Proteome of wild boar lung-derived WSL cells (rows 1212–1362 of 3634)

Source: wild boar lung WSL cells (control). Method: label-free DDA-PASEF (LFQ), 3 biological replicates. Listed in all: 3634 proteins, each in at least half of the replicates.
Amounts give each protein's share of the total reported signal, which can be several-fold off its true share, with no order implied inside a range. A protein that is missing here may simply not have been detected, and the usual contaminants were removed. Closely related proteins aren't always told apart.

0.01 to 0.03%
ATPase inhibitor, mitochondrial (ATP5IF1); F-actin-capping protein subunit alpha-2 (CAPZA2); ENSSSCG00000000696 NOP2 nucleolar protein - VGNC Symbol VGNC:103306 (ENSSSCP00000000742); ENSSSCG00000001011 serpin family B member 1 - HGNC:3311 (ENSSSCP00000001081); ENSSSCG00000001866 reticulocalbin 2 - VGNC Symbol VGNC:92181 (ENSSSCP00000002041); ENSSSCG00000002716 mixed lineage kinase domain like pseudokinase - VGNC Symbol VGNC:90254 (ENSSSCP00000002931); ENSSSCG00000003134 glutamate rich WD repeat containing 1 - VGNC Symbol VGNC:88712 (ENSSSCP00000003392); ENSSSCG00000003465 filamin binding LIM protein 1 - VGNC Symbol VGNC:88023 (ENSSSCP00000003763); ENSSSCG00000003583 replication protein A2 - VGNC Symbol VGNC:92414 (ENSSSCP00000003887); ENSSSCG00000005403 structural maintenance of chromosomes 2 - VGNC Symbol VGNC:93238 (ENSSSCP00000005799); ENSSSCG00000005436 RAD23 homolog B nucleotide excision repair protein - VGNC Symbol VGNC:103160 (ENSSSCP00000005831); ENSSSCG00000040439 transmembrane p24 trafficking protein 5 - VGNC Symbol VGNC:94057 (ENSSSCP00000007351); ENSSSCG00000007431 cathepsin A - VGNC Symbol VGNC:96498 (ENSSSCP00000007918); ENSSSCG00000008079 family with sequence similarity 120A - VGNC Symbol VGNC:99713 (ENSSSCP00000008628); ENSSSCG00000008773 phosphoglucomutase 2 - VGNC Symbol VGNC:91356 (ENSSSCP00000009351).
ENSSSCG00000009310 RNA polymerase I and III subunit D - HGNC:20422 (ENSSSCP00000009932); ENSSSCG00000009611 exportin 7 - VGNC Symbol VGNC:95007 (ENSSSCP00000010258); ENSSSCG00000009628 cell cycle and apoptosis regulator 2 - VGNC Symbol VGNC:86239 (ENSSSCP00000010279); ENSSSCG00000010121 ubiquitin recognition factor in ER associated degradation 1 - VGNC Symbol VGNC:94683 (ENSSSCP00000010794); ENSSSCG00000010132 catechol-O-methyltransferase - NCBI gene (formerly Entrezgene) 100155530 (ENSSSCP00000010805); ENSSSCG00000010314 adaptor related protein complex 3 subunit mu 1 - VGNC Symbol VGNC:85390 (ENSSSCP00000010999); ENSSSCG00000010438 ATPase family AAA domain containing 1 - VGNC Symbol VGNC:85598 (ENSSSCP00000011127); ENSSSCG00000011075 KIAA1217 - VGNC Symbol VGNC:96079 (ENSSSCP00000011811); ENSSSCG00000011147 aldo-keto reductase family 1 member C1 - NCBI gene (formerly Entrezgene) 733634 (ENSSSCP00000011886); ENSSSCG00000012181 pyruvate dehydrogenase kinase 3 - VGNC Symbol VGNC:91279 (ENSSSCP00000012967); ENSSSCG00000012880 carnitine palmitoyltransferase 1A - VGNC Symbol VGNC:86964 (ENSSSCP00000013693); ENSSSCG00000024015 fatty acid desaturase 1 - VGNC Symbol VGNC:87875 (ENSSSCP00000013907); ENSSSCG00000013083 cleavage and polyadenylation specific factor 7 - VGNC Symbol VGNC:86963 (ENSSSCP00000013915); ENSSSCG00000013936 NADH:ubiquinone oxidoreductase subunit A13 - VGNC Symbol VGNC:100311 (ENSSSCP00000014816); ENSSSCG00000014802 nuclear mitotic apparatus protein 1 - VGNC Symbol VGNC:90969 (ENSSSCP00000015721).
ENSSSCG00000015846 RNA binding protein mRNA processing factor - VGNC Symbol VGNC:95904 (ENSSSCP00000016792); ENSSSCG00000016116 WD repeat domain 12 - VGNC Symbol VGNC:95603 (ENSSSCP00000017075); ENSSSCG00000016553 COPI coat complex subunit gamma 2 - VGNC Symbol VGNC:86898 (ENSSSCP00000017538); ENSSSCG00000016836 NAD kinase 2 mitochondrial - VGNC Symbol VGNC:90566 (ENSSSCP00000017835); ENSSSCG00000017073 family with sequence similarity 114 member A2 - VGNC Symbol VGNC:87891 (ENSSSCP00000018089); ENSSSCG00000017529 chromobox 1 - VGNC Symbol VGNC:97914 (ENSSSCP00000018577); ENSSSCG00000017732 zinc finger protein 207 - VGNC Symbol VGNC:95205 (ENSSSCP00000018787); ENSSSCG00000021461 SNF8 subunit of ESCRT-II - VGNC Symbol VGNC:93288 (ENSSSCP00000019779); ENSSSCG00000029519 cytokine induced apoptosis inhibitor 1 - VGNC Symbol VGNC:86693 (ENSSSCP00000019807); ENSSSCG00000022398 nuclear casein kinase and cyclin dependent kinase substrate 1 - VGNC Symbol VGNC:90947 (ENSSSCP00000020718); ENSSSCG00000028879 procollagen-lysine 2-oxoglutarate 5-dioxygenase 3 - VGNC Symbol VGNC:91568 (ENSSSCP00000020951); ENSSSCG00000022404 solute carrier family 3 member 2 - VGNC Symbol VGNC:93112 (ENSSSCP00000021299); ENSSSCG00000011621 SEC61 translocon subunit alpha 1 - VGNC Symbol VGNC:92682 (ENSSSCP00000021941); ENSSSCG00000031789 acyl-CoA synthetase long chain family member 5 - VGNC Symbol VGNC:85034 (ENSSSCP00000022051); ENSSSCG00000021393 tRNA methyltransferase 1 like - VGNC Symbol VGNC:94447 (ENSSSCP00000023028).
ENSSSCG00000024789 serrate RNA effector molecule - VGNC Symbol VGNC:93471 (ENSSSCP00000023704); ENSSSCG00000027689 spermidine synthase - VGNC Symbol VGNC:98623 (ENSSSCP00000025944); ENSSSCG00000008289 methylenetetrahydrofolate dehydrogenase (NADP+ dependent) 2 methenyltetrahydrofolate cyclohydrolase - HGNC:7434 (ENSSSCP00000026194); ENSSSCG00000022005 sideroflexin 3 - VGNC Symbol VGNC:92785 (ENSSSCP00000027504); ENSSSCG00000028542 heteroous nuclear ribonucleoprotein U like 2 - VGNC Symbol VGNC:99758 (ENSSSCP00000027862); ENSSSCG00000047420 copine 1 - NCBI gene (formerly Entrezgene) 100233174 (ENSSSCP00000027943); ENSSSCG00000012328 HECT UBA and WWE domain containing E3 ubiquitin protein ligase 1 - VGNC Symbol VGNC:89008 (ENSSSCP00000029451); ENSSSCG00000012166 spermine synthase - HGNC:11123 (ENSSSCP00000029954); ENSSSCG00000033107 dynein light chain Tctex-type 1 - VGNC Symbol VGNC:87503 (ENSSSCP00000031593); ENSSSCG00000011739 programmed cell death 10 - VGNC Symbol VGNC:91241 (ENSSSCP00000031889); ENSSSCG00000008048 RNA binding protein with serine rich domain 1 - VGNC Symbol VGNC:92403 (ENSSSCP00000032442); ENSSSCG00000036483 of 2 Hsap:proteasome 26S subunit non-ATPase 9 - HGNC:9567 (ENSSSCP00000032484); ENSSSCG00000011710 eukaryotic translation initiation factor 2A - VGNC Symbol VGNC:87605 (ENSSSCP00000033590); ENSSSCG00000017835 clustered mitochondria homolog - VGNC Symbol VGNC:86792 (ENSSSCP00000033676); ENSSSCG00000039873 dicarbonyl and L-xylulose reductase - VGNC Symbol VGNC:98985 (ENSSSCP00000033720).
ENSSSCG00000011731 structural maintenance of chromosomes 4 - VGNC Symbol VGNC:93240 (ENSSSCP00000033838); ENSSSCG00000005671 carnitine O-acetyltransferase - VGNC Symbol VGNC:86976 (ENSSSCP00000034016); ENSSSCG00000029059 structure specific recognition protein 1 - VGNC Symbol VGNC:93494 (ENSSSCP00000034606); ENSSSCG00000006619 sorting nexin 27 - VGNC Symbol VGNC:93316 (ENSSSCP00000035168); ENSSSCG00000040337 adenylate kinase 4 - VGNC Symbol VGNC:85209 (ENSSSCP00000035829); ENSSSCG00000024235 NPL4 homolog ubiquitin recognition factor - VGNC Symbol VGNC:90852 (ENSSSCP00000035957); ENSSSCG00000038320 P450 (cytochrome) oxidoreductase - NCBI gene (formerly Entrezgene) 100170114 (ENSSSCP00000036096); ENSSSCG00000034147 deoxythymidylate kinase - VGNC Symbol VGNC:96244 (ENSSSCP00000036561); ENSSSCG00000008900 signal recognition particle 72 - VGNC Symbol VGNC:93461 (ENSSSCP00000037114); ENSSSCG00000033811 core-binding factor subunit beta - VGNC Symbol VGNC:86221 (ENSSSCP00000037254); ENSSSCG00000038031 cleavage and polyadenylation specific factor 6 - VGNC Symbol VGNC:86962 (ENSSSCP00000039181); ENSSSCG00000004626 tropomodulin 3 - VGNC Symbol VGNC:94228 (ENSSSCP00000039317); ENSSSCG00000036286 adipocyte plasma membrane associated protein - VGNC Symbol VGNC:95578 (ENSSSCP00000039611); ENSSSCG00000016488 single stranded DNA binding protein 1 - VGNC Symbol VGNC:93479 (ENSSSCP00000039706); ENSSSCG00000031901 3-phosphoadenosine 5-phosphosulfate synthase 1 - VGNC Symbol VGNC:91172 (ENSSSCP00000039809).
ENSSSCG00000012251 ubiquitin specific peptidase 9 X-linked - HGNC:12632 (ENSSSCP00000041675); ENSSSCG00000010620 X-prolyl aminopeptidase 1 - VGNC Symbol VGNC:95000 (ENSSSCP00000041715); ENSSSCG00000038938 fission mitochondrial 1 - HGNC:21689 (ENSSSCP00000041917); ENSSSCG00000034017 karyopherin subunit alpha 6 - VGNC Symbol VGNC:89565 (ENSSSCP00000042432); ENSSSCG00000000767 ATPase H+ transporting V1 subunit E1 - VGNC Symbol VGNC:101484 (ENSSSCP00000043781); ENSSSCG00000004163 BCL2 associated transcription factor 1 - VGNC Symbol VGNC:85787 (ENSSSCP00000044399); ENSSSCG00000011610 nucleoporin 210 - VGNC Symbol VGNC:90977 (ENSSSCP00000044829); ENSSSCG00000017316 N-ethylmaleimide sensitive factor vesicle fusing ATPase - VGNC Symbol VGNC:90906 (ENSSSCP00000045733); ENSSSCG00000036659 nipsnap homolog 2 - HGNC:4179 (ENSSSCP00000045766); ENSSSCG00000016223 acyl-CoA synthetase long chain family member 3 - VGNC Symbol VGNC:96295 (ENSSSCP00000045884); ENSSSCG00000016509 of 2 Hsap:LUC7 like 2 pre-mRNA splicing factor - HGNC:21608 (ENSSSCP00000046577); ENSSSCG00000039658 of 1 Hsap:cerebral dopamine neurotrophic factor - HGNC:24913 (ENSSSCP00000047062); ENSSSCG00000033602 ubiquitin conjugating enzyme E2 K - VGNC Symbol VGNC:94646 (ENSSSCP00000047545); ENSSSCG00000017340 dephospho-CoA kinase domain containing - VGNC Symbol VGNC:97958 (ENSSSCP00000047609); ENSSSCG00000030183 of 2 Hsap:golgi SNAP receptor complex member 2 - HGNC:4431 (ENSSSCP00000047635).
ENSSSCG00000033791 inositol monophosphatase 1 - VGNC Symbol VGNC:89125 (ENSSSCP00000047922); ENSSSCG00000025565 of 3 Hsap:NODAL modulator 3 - HGNC:25242 (ENSSSCP00000048889); ENSSSCG00000002516 tryptophanyl-tRNA synthetase 1 - VGNC Symbol VGNC:94891 (ENSSSCP00000049002); ENSSSCG00000015480 proline rich coiled-coil 2C - VGNC Symbol VGNC:91867 (ENSSSCP00000049373); ENSSSCG00000038968 transmembrane protein 263 - VGNC Symbol VGNC:94165 (ENSSSCP00000049919); ENSSSCG00000011229 STT3 oligosaccharyltransferase complex catalytic subunit B - VGNC Symbol VGNC:93582 (ENSSSCP00000050037); ENSSSCG00000038735 synaptosome associated protein 23 - VGNC Symbol VGNC:93277 (ENSSSCP00000050427); ENSSSCG00000015108 hydroxymethylbilane synthase - VGNC Symbol VGNC:88899 (ENSSSCP00000051038); ENSSSCG00000007709 transducin beta like 2 - VGNC Symbol VGNC:93789 (ENSSSCP00000051298); ENSSSCG00000036658 proteasome 26S subunit non-ATPase 8 - VGNC Symbol VGNC:98544 (ENSSSCP00000051430); ENSSSCG00000025842 sperm associated antigen 8 - VGNC Symbol VGNC:93373 (ENSSSCP00000052977); ENSSSCG00000005037 endoplasmic reticulum oxidoreductase 1 alpha - VGNC Symbol VGNC:87779 (ENSSSCP00000054517); ENSSSCG00000021991 NADH:ubiquinone oxidoreductase subunit V3 - VGNC Symbol VGNC:90658 (ENSSSCP00000054767); ENSSSCG00000005183 PC4 and SFRS1 interacting protein 1 - VGNC Symbol VGNC:91898 (ENSSSCP00000054824); ENSSSCG00000036491 PEST proteolytic signal containing nuclear protein - HGNC:30023 (ENSSSCP00000056864).
ENSSSCG00000006771 solute carrier family 16 member 1 - NCBI gene (formerly Entrezgene) 100127159 (ENSSSCP00000057274); ENSSSCG00000038954 perilipin 3 - VGNC Symbol VGNC:91559 (ENSSSCP00000057506); ENSSSCG00000034487 NADH:ubiquinone oxidoreductase subunit B11 - VGNC Symbol VGNC:90645 (ENSSSCP00000057512); ENSSSCG00000022940 G3BP stress granule assembly factor 2 - VGNC Symbol VGNC:88289 (ENSSSCP00000057552); ENSSSCG00000013776 DExD-box helicase 39A - HGNC:17821 (ENSSSCP00000057885); ENSSSCG00000039324 FLII actin remodeling protein - VGNC Symbol VGNC:88154 (ENSSSCP00000058522); ENSSSCG00000023807 aconitase 1 - VGNC Symbol VGNC:95539 (ENSSSCP00000058798); ENSSSCG00000001973 sec1 family domain containing 1 - VGNC Symbol VGNC:92619 (ENSSSCP00000060608); ENSSSCG00000003120 NSF attachment protein alpha - VGNC Symbol VGNC:90578 (ENSSSCP00000060669); ENSSSCG00000029837 von Willebrand factor A domain containing 8 - VGNC Symbol VGNC:94886 (ENSSSCP00000060860); ENSSSCG00000003085 CLPTM1 regulator of GABA type A receptor forward trafficking - VGNC Symbol VGNC:86778 (ENSSSCP00000061483); ENSSSCG00000013256 Rho GTPase activating protein 1 - VGNC Symbol VGNC:85457 (ENSSSCP00000061691); ENSSSCG00000048439 RAS like proto-oncogene A - HGNC:9839 (ENSSSCP00000061817); ENSSSCG00000033885 phosducin like 3 - VGNC Symbol VGNC:91247 (ENSSSCP00000062081); ENSSSCG00000028444 armadillo repeat containing 10 - VGNC Symbol VGNC:85527 (ENSSSCP00000062353).
ENSSSCG00000027135 protein phosphatase Mg2+/Mn2+ dependent 1G - VGNC Symbol VGNC:91707 (ENSSSCP00000062451); ENSSSCG00000001090 aldehyde dehydrogenase 5 family member A1 - VGNC Symbol VGNC:85241 (ENSSSCP00000064306); ENSSSCG00000034314 LSM4 homolog U6 small nuclear RNA and mRNA degradation associated - VGNC Symbol VGNC:89874 (ENSSSCP00000064662); ENSSSCG00000012202 glycerol kinase - NCBI gene (formerly Entrezgene) 100233182 (ENSSSCP00000064801); ENSSSCG00000023380 iron-sulfur cluster assembly enzyme - VGNC Symbol VGNC:89222 (ENSSSCP00000065262); ENSSSCG00000010275 pterin-4 alpha-carbinolamine dehydratase 1 - VGNC Symbol VGNC:91208 (ENSSSCP00000065879); ENSSSCG00000007520 GNAS complex locus - NCBI gene (formerly Entrezgene) 100049657 (ENSSSCP00000066946); ENSSSCG00000004652 COP9 signalosome subunit 2 - VGNC Symbol VGNC:86899 (ENSSSCP00000067379); ENSSSCG00000005786 small nuclear ribonucleoprotein polypeptide A - HGNC:11152 (ENSSSCP00000067641); ENSSSCG00000005582 spermatid perinuclear RNA binding protein - VGNC Symbol VGNC:93575 (ENSSSCP00000067700); ENSSSCG00000003643 splicing factor 3a subunit 3 - VGNC Symbol VGNC:92770 (ENSSSCP00000067812); ENSSSCG00000007543 dynein axonemal assembly factor 5 - VGNC Symbol VGNC:87364 (ENSSSCP00000067901); ENSSSCG00000004044 insulin like growth factor 2 receptor - VGNC Symbol VGNC:89057 (ENSSSCP00000068117); ENSSSCG00000039494 NADH:ubiquinone oxidoreductase subunit C2 - NCBI gene (formerly Entrezgene) 100513030 (ENSSSCP00000069216); ENSSSCG00000025281 ADP ribosylation factor like GTPase 6 interacting protein 1 - NCBI gene (formerly Entrezgene) 100625874 (ENSSSCP00000069479).
ENSSSCG00000012174 apolipoprotein O - HGNC:28727 (ENSSSCP00000069916); ENSSSCG00000004792 family with sequence similarity 98 member B - VGNC Symbol VGNC:87998 (ENSSSCP00000069922); ENSSSCG00000003098 protein phosphatase 5 catalytic subunit - VGNC Symbol VGNC:98541 (ENSSSCP00000069947); ENSSSCG00000027128 lon peptidase 1 mitochondrial - VGNC Symbol VGNC:89775 (ENSSSCP00000070215); ENSSSCG00000012172 acyl-CoA thioesterase 9 - VGNC Symbol VGNC:85019 (ENSSSCP00000070597); ENSSSCG00000025796 notchless homolog 1 - VGNC Symbol VGNC:90776 (ENSSSCP00000071012); ENSSSCG00000000684 ubiquitin specific peptidase 5 - VGNC Symbol VGNC:94772 (ENSSSCP00000071636); ENSSSCG00000006358 NADH:ubiquinone oxidoreductase core subunit S2 - VGNC Symbol VGNC:90650 (ENSSSCP00000071701); ENSSSCG00000028007 RNA polymerase I and III subunit C - VGNC Symbol VGNC:91644 (ENSSSCP00000072319); ENSSSCG00000016679 of 2 Hsap:gamma-glutamylcyclotransferase - HGNC:21705 (ENSSSCP00000073129); ENSSSCG00000013405 eukaryotic translation initiation factor 4 gamma 2 - VGNC Symbol VGNC:99645 (ENSSSCP00000073369); ENSSSCG00000032234 transmembrane protein 165 - VGNC Symbol VGNC:94104 (ENSSSCP00000073577); ENSSSCG00000009246 enolase-phosphatase 1 - VGNC Symbol VGNC:98922 (ENSSSCP00000074062); ENSSSCG00000011435 twinfilin actin binding protein 2 - VGNC Symbol VGNC:94596 (ENSSSCP00000074296); Ragulator complex protein LAMTOR5 (LAMTOR5).
Serine/threonine-protein phosphatase 2A catalytic subunit alpha isoform (PPP2CA).